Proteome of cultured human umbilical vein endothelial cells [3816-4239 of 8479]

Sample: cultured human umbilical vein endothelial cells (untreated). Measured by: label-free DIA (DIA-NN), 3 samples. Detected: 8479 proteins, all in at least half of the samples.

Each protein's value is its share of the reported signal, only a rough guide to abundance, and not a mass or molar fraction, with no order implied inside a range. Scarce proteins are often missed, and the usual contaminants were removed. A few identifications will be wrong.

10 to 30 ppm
Gene	Accession	Protein name
AAMP	Q13685	Angio-associated migratory cell protein
AATF	Q9NY61	Protein AATF
ABCB8	Q9NUT2	Mitochondrial potassium channel ATP-binding subunit
ABCG2	Q9UNQ0	Broad substrate specificity ATP-binding cassette transporter ABCG2
ABHD11	Q8NFV4	sn-1-specific diacylglycerol lipase ABHD11
ABI2	Q9NYB9	Abl interactor 2
ABRAXAS2	Q15018	BRISC complex subunit Abraxas 2
ACAD8	Q9UKU7	Isobutyryl-CoA dehydrogenase, mitochondrial
ACOT8	O14734	Acyl-coenzyme A thioesterase 8
AFG2A	Q8NB90	ATPase family gene 2 protein homolog A
AGO1	Q9UL18	Protein argonaute-1
AKR1C3	P42330	Aldo-keto reductase family 1 member C3
ALG1	Q9BT22	Chitobiosyldiphosphodolichol beta-mannosyltransferase
AMDHD2	Q9Y303	N-acetylglucosamine-6-phosphate deacetylase
AMFR	Q9UKV5	E3 ubiquitin-protein ligase AMFR
ANAPC7	Q9UJX3	Anaphase-promoting complex subunit 7
ANKS1A	Q92625	Ankyrin repeat and SAM domain-containing protein 1A
ARHGAP28	Q9P2N2	Rho GTPase-activating protein 28
ARHGAP35	Q9NRY4	Rho GTPase-activating protein 35
ARHGEF10	O15013	Rho guanine nucleotide exchange factor 10
ARHGEF15	O94989	Rho guanine nucleotide exchange factor 15
ARHGEF17	Q96PE2	Rho guanine nucleotide exchange factor 17
ARMC8	Q8IUR7	Armadillo repeat-containing protein 8
ARMC9	Q7Z3E5	LisH domain-containing protein ARMC9
ARMCX1	Q9P291	Armadillo repeat-containing X-linked protein 1
ART4	Q93070	Ecto-ADP-ribosyltransferase 4
ATP6V0A2	Q9Y487	V-type proton ATPase 116 kDa subunit a 2
ATP6V1F	Q16864	V-type proton ATPase subunit F
ATP8B1	O43520	Phospholipid-transporting ATPase IC
ATP9A	O75110	Probable phospholipid-transporting ATPase IIA
ATPAF2	Q8N5M1	ATP synthase mitochondrial F1 complex assembly factor 2
B4GALT7	Q9UBV7	Beta-1,4-galactosyltransferase 7
BAD	Q92934	Bcl2-associated agonist of cell death
BAZ1A	Q9NRL2	Bromodomain adjacent to zinc finger domain protein 1A
BCKDHA	P12694	2-oxoisovalerate dehydrogenase subunit alpha, mitochondrial
BCL2L1	Q07817	Bcl-2-like protein 1
BIRC6	Q9NR09	Dual E2 ubiquitin-conjugating enzyme/E3 ubiquitin-protein ligase BIRC6
BLOC1S1	P78537	Biogenesis of lysosome-related organelles complex 1 subunit 1
BLOC1S4	Q9NUP1	Biogenesis of lysosome-related organelles complex 1 subunit 4
BNIP2	Q12982	BCL2/adenovirus E1B 19 kDa protein-interacting protein 2
BOD1	Q96IK1	Biorientation of chromosomes in cell division protein 1
BORCS6	Q96GS4	BLOC-1-related complex subunit 6
BRAP	Q7Z569	BRCA1-associated protein
C1D	Q13901	Nuclear nucleic acid-binding protein C1D
C4A	P0C0L4	Complement C4-A
CALCOCO2	Q13137	Calcium-binding and coiled-coil domain-containing protein 2
CALHM5	Q8N5C1	Calcium homeostasis modulator protein 5
CAMK1	Q14012	Calcium/calmodulin-dependent protein kinase type 1
CAND2	O75155	Cullin-associated NEDD8-dissociated protein 2
CASK	O14936	Peripheral plasma membrane protein CASK
CASP10	Q92851	Caspase-10
CASP4	P49662	Caspase-4
CBLL1	Q75N03	E3 ubiquitin-protein ligase Hakai
CC2D1A	Q6P1N0	Coiled-coil and C2 domain-containing protein 1A
CCDC71	Q8IV32	Coiled-coil domain-containing protein 71
CCNYL1	Q8N7R7	Cyclin-Y-like protein 1
CD34	P28906	Hematopoietic progenitor cell antigen CD34
CD99L2	Q8TCZ2	CD99 antigen-like protein 2
CDC16	Q13042	Cell division cycle protein 16 homolog
CDC40	O60508	Pre-mRNA-processing factor 17
CDC42BPA	Q5VT25	Serine/threonine-protein kinase MRCK alpha
CDH11	P55287	Cadherin-11
CDK7	P50613	Cyclin-dependent kinase 7
CDKN2AIP	Q9NXV6	CDKN2A-interacting protein
CELF2	O95319	CUGBP Elav-like family member 2
CEP112	Q8N8E3	Centrosomal protein of 112 kDa
CHPF2	Q9P2E5	Chondroitin sulfate glucuronyltransferase
CNOT11	Q9UKZ1	CCR4-NOT transcription complex subunit 11
CNOT7	Q9UIV1	CCR4-NOT transcription complex subunit 7
COA7	Q96BR5	Cytochrome c oxidase assembly factor 7
COG4	Q9H9E3	Conserved oligomeric Golgi complex subunit 4
COG6	Q9Y2V7	Conserved oligomeric Golgi complex subunit 6
CRNKL1	Q9BZJ0	Crooked neck-like protein 1
CRYGC	P07315	Gamma-crystallin C
CSNK1E	P49674	Casein kinase I isoform epsilon
CTDP1	Q9Y5B0	RNA polymerase II subunit A C-terminal domain phosphatase
CYFIP2	Q96F07	Cytoplasmic FMR1-interacting protein 2
CYHR1	Q6ZMK1	Cysteine and histidine-rich protein 1
DCUN1D3	Q8IWE4	DCN1-like protein 3
DCUN1D5	Q9BTE7	DCN1-like protein 5
DDX52	Q9Y2R4	Probable ATP-dependent RNA helicase DDX52
DENND4C	Q5VZ89	DENN domain-containing protein 4C
DHFR	P00374	Dihydrofolate reductase
DHRS4L2/DHRS4	Q6PKH6	Dehydrogenase/reductase SDR family member 4-like 2
DHX16	O60231	Pre-mRNA-splicing factor ATP-dependent RNA helicase DHX16
DHX36	Q9H2U1	ATP-dependent DNA/RNA helicase DHX36
DIDO1	Q9BTC0	Death-inducer obliterator 1
DIP2B	Q9P265	Disco-interacting protein 2 homolog B
DIPK2B	Q9H7Y0	Divergent protein kinase domain 2B
DLGAP4	Q9Y2H0	Disks large-associated protein 4
DNASE1L1	P49184	Deoxyribonuclease-1-like 1
DNTTIP2	Q5QJE6	Deoxynucleotidyltransferase terminal-interacting protein 2
ECSCR	Q19T08	Endothelial cell-specific chemotaxis regulator
EEFSEC	P57772	Selenocysteine-specific elongation factor
EIF1	P41567	Eukaryotic translation initiation factor 1
ELF2	Q15723	ETS-related transcription factor Elf-2
ELP3	Q9H9T3	Elongator complex protein 3
EPB41	P11171	Protein 4.1
EPHB2	P29323	Ephrin type-B receptor 2
EPS8	Q12929	Epidermal growth factor receptor kinase substrate 8
ERF	P50548	ETS domain-containing transcription factor ERF
ERGIC2	Q96RQ1	Endoplasmic reticulum-Golgi intermediate compartment protein 2
ERLEC1	Q96DZ1	Endoplasmic reticulum lectin 1
EXOSC2	Q13868	Exosome complex component RRP4
F13A1	P00488	Coagulation factor XIII A chain
F8	P00451	Coagulation factor VIII
FADD	Q13158	FAS-associated death domain protein
FAH	P16930	Fumarylacetoacetase
FAM118B	Q9BPY3	Protein FAM118B
FARP1	Q9Y4F1	FERM, ARHGEF and pleckstrin domain-containing protein 1
FER	P16591	Tyrosine-protein kinase Fer
FKBP1B	P68106	Peptidyl-prolyl cis-trans isomerase FKBP1B
FOXK2	Q01167	Forkhead box protein K2
FPGS	Q05932	Folylpolyglutamate synthase, mitochondrial
FPGT	O14772	Fucose-1-phosphate guanylyltransferase
FUT8	Q9BYC5	Alpha-(1,6)-fucosyltransferase
FXN	Q16595	Frataxin, mitochondrial
GADD45GIP1	Q8TAE8	Large ribosomal subunit protein mL64
GATAD2B	Q8WXI9	Transcriptional repressor p66-beta
GCC1	Q96CN9	GRIP and coiled-coil domain-containing protein 1
GET1	O00258	Guided entry of tail-anchored proteins factor 1
GGA3	Q9NZ52	ADP-ribosylation factor-binding protein GGA3
GLT8D1	Q68CQ7	Glycosyltransferase 8 domain-containing protein 1
GNL3L	Q9NVN8	Guanine nucleotide-binding protein-like 3-like protein
GOLGA1	Q92805	Golgin subfamily A member 1
GOLM1	Q8NBJ4	Golgi membrane protein 1
GPAA1	O43292	GPI-anchor transamidase component GPAA1
GPALPP1	Q8IXQ4	GPALPP motifs-containing protein 1
GPHN	Q9NQX3	Gephyrin
GPKOW	Q92917	G-patch domain and KOW motifs-containing protein
GPN1	Q9HCN4	GPN-loop GTPase 1
GPSM1	Q86YR5	G-protein-signaling modulator 1
GTF2B	Q00403	Transcription initiation factor IIB
HACL1	Q9UJ83	2-hydroxyacyl-CoA lyase 1
HEG1	Q9ULI3	Protein HEG homolog 1
HID1	Q8IV36	Protein HID1
HIVEP2	P31629	Transcription factor HIVEP2
HLA-E	P13747	HLA class I histocompatibility antigen, alpha chain E
HMG20A	Q9NP66	High mobility group protein 20A
HMGN1	P05114	Non-histone chromosomal protein HMG-14
HPF1	Q9NWY4	Histone PARylation factor 1
HTATSF1	O43719	17S U2 SnRNP complex component HTATSF1
HTT	P42858	Huntingtin
IAH1	Q2TAA2	Isoamyl acetate-hydrolyzing esterase 1 homolog
ICOSLG	O75144	ICOS ligand
IGF2	P01344	Insulin-like growth factor 2
INPP5K	Q9BT40	Inositol polyphosphate 5-phosphatase K
INPPL1	O15357	Phosphatidylinositol 3,4,5-trisphosphate 5-phosphatase 2
INTS2	Q9H0H0	Integrator complex subunit 2
INTS3	Q68E01	Integrator complex subunit 3
INTS9	Q9NV88	Integrator complex subunit 9
IPO11	Q9UI26	Importin-11
ISY1	Q9ULR0	Pre-mRNA-splicing factor ISY1 homolog
ITSN2	Q9NZM3	Intersectin-2
JMJD6	Q6NYC1	Bifunctional arginine demethylase and lysyl-hydroxylase JMJD6
KCTD5	Q9NXV2	BTB/POZ domain-containing protein KCTD5
KIAA1143	Q96AT1	Uncharacterized protein KIAA1143
KIDINS220	Q9ULH0	Kinase D-interacting substrate of 220 kDa
KIN	O60870	DNA/RNA-binding protein KIN17
KLC4	Q9NSK0	Kinesin light chain 4
L3MBTL3	Q96JM7	Lethal(3)malignant brain tumor-like protein 3
LIMD2	Q9BT23	LIM domain-containing protein 2
LRSAM1	Q6UWE0	E3 ubiquitin-protein ligase LRSAM1
LTN1	O94822	E3 ubiquitin-protein ligase listerin
LZTFL1	Q9NQ48	Leucine zipper transcription factor-like protein 1
MAD2L1	Q13257	Mitotic spindle assembly checkpoint protein MAD2A
MAEA	Q7L5Y9	E3 ubiquitin-protein transferase MAEA
MAGED1	Q9Y5V3	Melanoma-associated antigen D1
MAOB	P27338	Amine oxidase [flavin-containing] B
MAP2	P11137	Microtubule-associated protein 2
MAP3K3	Q99759	Mitogen-activated protein kinase kinase kinase 3
MAP4K5	Q9Y4K4	Mitogen-activated protein kinase kinase kinase kinase 5
MAPK12	P53778	Mitogen-activated protein kinase 12
MAPRE3	Q9UPY8	Microtubule-associated protein RP/EB family member 3
MBD3	O95983	Methyl-CpG-binding domain protein 3
MCM3AP	O60318	Germinal-center associated nuclear protein
MDN1	Q9NU22	Midasin
MDP1	Q86V88	Magnesium-dependent phosphatase 1
MEAF6	Q9HAF1	Chromatin modification-related protein MEAF6
MECP2	P51608	Methyl-CpG-binding protein 2
MED30	Q96HR3	Mediator of RNA polymerase II transcription subunit 30
MEF2D	Q14814	Myocyte-specific enhancer factor 2D
MFF	Q9GZY8	Mitochondrial fission factor
MFSD1	Q9H3U5	Lysosomal dipeptide transporter MFSD1
MICAL1	Q8TDZ2	[F-actin]-monooxygenase MICAL1
MICALL1	Q8N3F8	MICAL-like protein 1
MINDY3	Q9H8M7	Ubiquitin carboxyl-terminal hydrolase MINDY-3
MLLT11	Q13015	Protein AF1q
MMP1	P03956	Interstitial collagenase
MMUT	P22033	Methylmalonyl-CoA mutase, mitochondrial
MORC2	Q9Y6X9	ATPase MORC2
MORC3	Q14149	MORC family CW-type zinc finger protein 3
MPP1	Q00013	55 kDa erythrocyte membrane protein
MRM3	Q9HC36	rRNA methyltransferase 3, mitochondrial
MRPL27	Q9P0M9	Large ribosomal subunit protein bL27m
MRPL42	Q9Y6G3	Large ribosomal subunit protein mL42
MRPL49	Q13405	Large ribosomal subunit protein mL49
MRPL57	Q9BQC6	Large ribosomal subunit protein mL63
MRPS26	Q9BYN8	Small ribosomal subunit protein mS26
MRPS31	Q92665	Small ribosomal subunit protein mS31
MSH3	P20585	DNA mismatch repair protein Msh3
MSRA	Q9UJ68	Mitochondrial peptide methionine sulfoxide reductase
MT-ND4	P03905	NADH-ubiquinone oxidoreductase chain 4
MT-ND5	P03915	NADH-ubiquinone oxidoreductase chain 5
MVB12A	Q96EY5	Multivesicular body subunit 12A
MYL6B	P14649	Myosin light chain 6B
MYO10	Q9HD67	Unconventional myosin-X
N4BP3	O15049	NEDD4-binding protein 3
NAA35	Q5VZE5	N-alpha-acetyltransferase 35, NatC auxiliary subunit
NCBP3	Q53F19	Nuclear cap-binding protein subunit 3
NCDN	Q9UBB6	Neurochondrin
NCOA7	Q8NI08	Nuclear receptor coactivator 7
NDC1	Q9BTX1	Nucleoporin NDC1
NDST1	P52848	Bifunctional heparan sulfate N-deacetylase/N-sulfotransferase 1
NECAP1	Q8NC96	Adaptin ear-binding coat-associated protein 1
NEDD4	P46934	E3 ubiquitin-protein ligase NEDD4
NEK7	Q8TDX7	Serine/threonine-protein kinase Nek7
NFAT5	O94916	Nuclear factor of activated T-cells 5
NFKBIE	O00221	NF-kappa-B inhibitor epsilon
NFRKB	Q6P4R8	Nuclear factor related to kappa-B-binding protein
NHERF2	Q15599	Na(+)/H(+) exchange regulatory cofactor NHE-RF2
NIP7	Q9Y221	60S ribosome subunit biogenesis protein NIP7 homolog
NISCH	Q9Y2I1	Nischarin
NKIRAS2	Q9NYR9	NF-kappa-B inhibitor-interacting Ras-like protein 2
NKRF	O15226	NF-kappa-B-repressing factor
NLE1	Q9NVX2	Notchless protein homolog 1
NOP14	P78316	Nucleolar protein 14
NRBP2	Q9NSY0	Nuclear receptor-binding protein 2
NT5C2	P49902	Cytosolic purine 5'-nucleotidase
NTN4	Q9HB63	Netrin-4
NUDT16L1	Q9BRJ7	Tudor-interacting repair regulator protein
NUDT19	A8MXV4	Acyl-coenzyme A diphosphatase NUDT19
OPTN	Q96CV9	Optineurin
OTUD6B	Q8N6M0	Deubiquitinase OTUD6B
P3H2	Q8IVL5	Prolyl 3-hydroxylase 2
PACS2	Q86VP3	Phosphofurin acidic cluster sorting protein 2
PACSIN3	Q9UKS6	Protein kinase C and casein kinase substrate in neurons protein 3
PALS2	Q9NZW5	Protein PALS2
PANK4	Q9NVE7	4'-phosphopantetheine phosphatase
PBRM1	Q86U86	Protein polybromo-1
PCBD2	Q9H0N5	Pterin-4-alpha-carbinolamine dehydratase 2
PCM1	Q15154	Pericentriolar material 1 protein
PCNT	O95613	Pericentrin
PCYOX1L	Q8NBM8	Prenylcysteine oxidase 1-like
PDE3A	Q14432	cGMP-inhibited 3',5'-cyclic phosphodiesterase 3A
PDHX	O00330	Pyruvate dehydrogenase protein X component, mitochondrial
PDP1	Q9P0J1	[Pyruvate dehydrogenase [acetyl-transferring]]-phosphatase 1, mitochondrial
PDXP	Q96GD0	Chronophin
PEAR1	Q5VY43	Platelet endothelial aggregation receptor 1
PEDS1	A5PLL7	Plasmanylethanolamine desaturase 1
PHAF1	Q9BSU1	Phagosome assembly factor 1
PHC2	Q8IXK0	Polyhomeotic-like protein 2
PHF14	O94880	PHD finger protein 14
PIK3R4	Q99570	Phosphoinositide 3-kinase regulatory subunit 4
PIP4K2B	P78356	Phosphatidylinositol 5-phosphate 4-kinase type-2 beta
PIP4P1	Q86T03	Type 1 phosphatidylinositol 4,5-bisphosphate 4-phosphatase
PITPNC1	Q9UKF7	Cytoplasmic phosphatidylinositol transfer protein 1
PLXNA2	O75051	Plexin-A2
PNISR	Q8TF01	Arginine/serine-rich protein PNISR
POLD2	P49005	DNA polymerase delta subunit 2
POLR1F	Q3B726	DNA-directed RNA polymerase I subunit RPA43
POP4	O95707	Ribonuclease P protein subunit p29
POP7	O75817	Ribonuclease P protein subunit p20
PPAN	Q9NQ55	Suppressor of SWI4 1 homolog
PPIP5K2	O43314	Inositol hexakisphosphate and diphosphoinositol-pentakisphosphate kinase 2
PPM1B	O75688	Protein phosphatase 1B
PPOX	P50336	Protoporphyrinogen oxidase
PPP2R5C	Q13362	Serine/threonine-protein phosphatase 2A 56 kDa regulatory subunit gamma isoform
PPP3CC	P48454	Serine/threonine-protein phosphatase 2B catalytic subunit gamma isoform
PREB	Q9HCU5	Guanine nucleotide-exchange factor SEC12
PRKAA2/PRKAA1	P54646	5'-AMP-activated protein kinase catalytic subunit alpha-2
PRKACB	P22694	cAMP-dependent protein kinase catalytic subunit beta
PRNP	P04156	Major prion protein
PRRC2A	P48634	Protein PRRC2A
PSMG3	Q9BT73	Proteasome assembly chaperone 3
PTP4A1	Q93096	Protein tyrosine phosphatase type IVA 1
PTPRA	P18433	Receptor-type tyrosine-protein phosphatase alpha
PTPRM	P28827	Receptor-type tyrosine-protein phosphatase mu
PUS1	Q9Y606	Pseudouridylate synthase 1 homolog
PYCR3	Q53H96	Pyrroline-5-carboxylate reductase 3
QTRT2	Q9H974	Queuine tRNA-ribosyltransferase accessory subunit 2
RAB12	Q6IQ22	Ras-related protein Rab-12
RAB29	O14966	Ras-related protein Rab-7L1
RABEP1	Q15276	Rab GTPase-binding effector protein 1
RAD17	O75943	Cell cycle checkpoint protein RAD17
RALGAPA2	Q2PPJ7	Ral GTPase-activating protein subunit alpha-2
RANBP9	Q96S59	Ran-binding protein 9
RAPGEF1	Q13905	Rap guanine nucleotide exchange factor 1
RASA3	Q14644	Ras GTPase-activating protein 3
RBCK1	Q9BYM8	RanBP-type and C3HC4-type zinc finger-containing protein 1
RBM28	Q9NW13	RNA-binding protein 28
RBM34	P42696	RNA-binding protein 34
RBMS3	Q6XE24	RNA-binding motif, single-stranded-interacting protein 3
RFC1	P35251	Replication factor C subunit 1
RFC3	P40938	Replication factor C subunit 3
RICTOR	Q6R327	Rapamycin-insensitive companion of mTOR
RIGI	O95786	Antiviral innate immune response receptor RIG-I
RILPL1	Q5EBL4	RILP-like protein 1
RING1	Q06587	E3 ubiquitin-protein ligase RING1
RIOX1	Q9H6W3	Ribosomal oxygenase 1
RIPK1	Q13546	Receptor-interacting serine/threonine-protein kinase 1
RIT1	Q92963	GTP-binding protein Rit1
RNASEH2C	Q8TDP1	Ribonuclease H2 subunit C
RNF14	Q9UBS8	E3 ubiquitin-protein ligase RNF14
RNF40	O75150	E3 ubiquitin-protein ligase BRE1B
RNGTT	O60942	mRNA-capping enzyme
RPAP3	Q9H6T3	RNA polymerase II-associated protein 3
RPF1	Q9H9Y2	Ribosome production factor 1
RPP40	O75818	Ribonuclease P protein subunit p40
RPRD2	Q5VT52	Regulation of nuclear pre-mRNA domain-containing protein 2
RPTOR	Q8N122	Regulatory-associated protein of mTOR
RRP15	Q9Y3B9	RRP15-like protein
RTF2	Q9BY42	Replication termination factor 2
RTL8C/RTL8A	A6ZKI3	Retrotransposon Gag-like protein 8C
SASH1	O94885	SAM and SH3 domain-containing protein 1
SELENOM	Q8WWX9	Selenoprotein M
SELENOO	Q9BVL4	Protein adenylyltransferase SelO, mitochondrial
SELENOT	P62341	Thioredoxin reductase-like selenoprotein T
SERINC1	Q9NRX5	Serine incorporator 1
SETD7	Q8WTS6	Histone-lysine N-methyltransferase SETD7
SH3KBP1	Q96B97	SH3 domain-containing kinase-binding protein 1
SHE	Q5VZ18	SH2 domain-containing adapter protein E
SHMT1	P34896	Serine hydroxymethyltransferase, cytosolic
SHPK	Q9UHJ6	Sedoheptulokinase
SIPA1L3	O60292	Signal-induced proliferation-associated 1-like protein 3
SIRT2	Q8IXJ6	NAD-dependent protein deacetylase sirtuin-2
SLC25A15	Q9Y619	Mitochondrial ornithine transporter 1
SLC27A3	Q5K4L6	Long-chain fatty acid transport protein 3
SLC2A3	P11169	Solute carrier family 2, facilitated glucose transporter member 3
SLC30A1	Q9Y6M5	Proton-coupled zinc antiporter SLC30A1
SLC37A3	Q8NCC5	Sugar phosphate exchanger 3
SLC49A4	Q96SL1	Solute carrier family 49 member 4
SLC4A1AP	Q9BWU0	Kanadaptin
SMAGP	Q0VAQ4	Small cell adhesion glycoprotein
SMG1	Q96Q15	Serine/threonine-protein kinase SMG1
SMG8	Q8ND04	Nonsense-mediated mRNA decay factor SMG8
SMG9	Q9H0W8	Nonsense-mediated mRNA decay factor SMG9
SMTN	P53814	Smoothelin
SMYD5	Q6GMV2	Protein-lysine N-trimethyltransferase SMYD5
SNF8	Q96H20	Vacuolar-sorting protein SNF8
SPAST	Q9UBP0	Spastin
SPRYD4	Q8WW59	SPRY domain-containing protein 4
STAMBP	O95630	STAM-binding protein
STAT2	P52630	Signal transducer and activator of transcription 2
STAU2	Q9NUL3	Double-stranded RNA-binding protein Staufen homolog 2
STK10	O94804	Serine/threonine-protein kinase 10
STK25	O00506	Serine/threonine-protein kinase 25
STK38	Q15208	Serine/threonine-protein kinase 38
STX3	Q13277	Syntaxin-3
STXBP2	Q15833	Syntaxin-binding protein 2
SULF1	Q8IWU6	Extracellular sulfatase Sulf-1
SULT1A3/SULT1A4	P0DMM9	Sulfotransferase 1A3
TAGLN	Q01995	Transgelin
TAOK2	Q9UL54	Serine/threonine-protein kinase TAO2
TAOK3	Q9H2K8	Serine/threonine-protein kinase TAO3
TATDN1	Q6P1N9	Deoxyribonuclease TATDN1
TBC1D10B	Q4KMP7	TBC1 domain family member 10B
TBC1D24	Q9ULP9	TBC1 domain family member 24
TBC1D5	Q92609	TBC1 domain family member 5
TBCC	Q15814	Tubulin-specific chaperone C
TBK1	Q9UHD2	Serine/threonine-protein kinase TBK1
TBL1X/TBL1Y/TBL1XR1	O60907	F-box-like/WD repeat-containing protein TBL1X
TCAF1	Q9Y4C2	TRPM8 channel-associated factor 1
TCEAL3	Q969E4	Transcription elongation factor A protein-like 3
TELO2	Q9Y4R8	Telomere length regulation protein TEL2 homolog
TFB1M	Q8WVM0	Dimethyladenosine transferase 1, mitochondrial
TFCP2	Q12800	Alpha-globin transcription factor CP2
TFE3	P19532	Transcription factor E3
TFIP11	Q9UBB9	Tuftelin-interacting protein 11
TGFB1I1	O43294	Transforming growth factor beta-1-induced transcript 1 protein
TGFBRAP1	Q8WUH2	Transforming growth factor-beta receptor-associated protein 1
THOC3	Q96J01	THO complex subunit 3
THOC7	Q6I9Y2	THO complex subunit 7
TIMM8B	Q9Y5J9	Mitochondrial import inner membrane translocase subunit Tim8 B
TK2	O00142	Thymidine kinase 2, mitochondrial
TLCD3A	Q8TBR7	TLC domain-containing protein 3A
TLE1	Q04724	Transducin-like enhancer protein 1
TM2D3	Q9BRN9	TM2 domain-containing protein 3
TMA16	Q96EY4	Translation machinery-associated protein 16
TMEM179B	Q7Z7N9	Transmembrane protein 179B
TMEM35A	Q53FP2	Novel acetylcholine receptor chaperone
TMEM70	Q9BUB7	Transmembrane protein 70, mitochondrial
TNFAIP8L1	Q8WVP5	Tumor necrosis factor alpha-induced protein 8-like protein 1
TNFAIP8L3	Q5GJ75	Tumor necrosis factor alpha-induced protein 8-like protein 3
TNS3	Q68CZ2	Tensin-3
TOE1	Q96GM8	Target of EGR1 protein 1
TOR1AIP2	Q8NFQ8	Torsin-1A-interacting protein 2
TOR1B	O14657	Torsin-1B
TOX4	O94842	TOX high mobility group box family member 4
TPRG1L	Q5T0D9	Tumor protein p63-regulated gene 1-like protein
TRAPPC8	Q9Y2L5	Trafficking protein particle complex subunit 8
TRIAP1	O43715	TP53-regulated inhibitor of apoptosis 1
TRIM26	Q12899	Tripartite motif-containing protein 26
TRIM5	Q9C035	Tripartite motif-containing protein 5
TSPAN15	O95858	Tetraspanin-15
TSTD1	Q8NFU3	Thiosulfate:glutathione sulfurtransferase
TUBGCP4	Q9UGJ1	Gamma-tubulin complex component 4
TXNIP	Q9H3M7	Thioredoxin-interacting protein
TXNRD2	Q9NNW7	Thioredoxin reductase 2, mitochondrial
UBXN6	Q9BZV1	UBX domain-containing protein 6
UCK2	Q9BZX2	Uridine-cytidine kinase 2
UTP6	Q9NYH9	U3 small nucleolar RNA-associated protein 6 homolog
UVRAG	Q9P2Y5	UV radiation resistance-associated gene protein
VCPIP1	Q96JH7	Deubiquitinating protein VCPIP1
VIPAS39	Q9H9C1	Spermatogenesis-defective protein 39 homolog
VPS13A	Q96RL7	Intermembrane lipid transfer protein VPS13A
VPS33B	Q9H267	Vacuolar protein sorting-associated protein 33B
WASHC2A/WASHC2C	Q641Q2	WASH complex subunit 2A
WDR26	Q9H7D7	WD repeat-containing protein 26
WDR37	Q9Y2I8	WD repeat-containing protein 37
WDR4	P57081	tRNA (guanine-N(7)-)-methyltransferase non-catalytic subunit WDR4
WDR6	Q9NNW5	tRNA (34-2'-O)-methyltransferase regulator WDR6
XPC	Q01831	DNA repair protein complementing XP-C cells
YIPF3	Q9GZM5	Protein YIPF3
YJU2	Q9BW85	Splicing factor YJU2
ZC3H11A	O75152	Zinc finger CCCH domain-containing protein 11A
ZC3H18	Q86VM9	Zinc finger CCCH domain-containing protein 18
ZC3H4	Q9UPT8	Zinc finger CCCH domain-containing protein 4
ZDHHC5	Q9C0B5	Palmitoyltransferase ZDHHC5
ZFAND1	Q8TCF1	AN1-type zinc finger protein 1
ZMYND8	Q9ULU4	MYND-type zinc finger-containing chromatin reader ZMYND8
ZNF22	P17026	Zinc finger protein 22
ZNF622	Q969S3	Cytoplasmic 60S subunit biogenesis factor ZNF622
ZPR1	O75312	Zinc finger protein ZPR1